AP22.17, Late embryogenesis abundant (LEA) protein, Arabidopsis thaliana

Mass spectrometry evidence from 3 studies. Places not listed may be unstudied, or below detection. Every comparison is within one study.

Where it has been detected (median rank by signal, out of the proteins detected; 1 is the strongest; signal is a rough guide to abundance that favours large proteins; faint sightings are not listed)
seed; #1200 of 4600 (2 studies, 220 to 2300)

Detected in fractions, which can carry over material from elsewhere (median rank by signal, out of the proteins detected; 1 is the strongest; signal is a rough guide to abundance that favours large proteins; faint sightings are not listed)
seed, monosomes; #440 of 6300 (1 study)
seed, polysomes; #410 of 5300 (1 study)

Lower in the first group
26 h vs 6 h after imbibition — seeds of Arabidopsis thaliana Col-0 — 2.4-fold (n=3)
48 h vs 26 h after imbibition — seeds of Arabidopsis thaliana Col-0 — 14-fold (n=3)
imbibed (48 h) vs after-ripened seeds, monosomal fraction — seeds of Arabidopsis thaliana accession Col-0 — 8.4-fold (n=3)
imbibed (48 h) vs freshly harvested seeds, polysomal fraction — seeds of Arabidopsis thaliana accession Col-0 — 12-fold (n=3)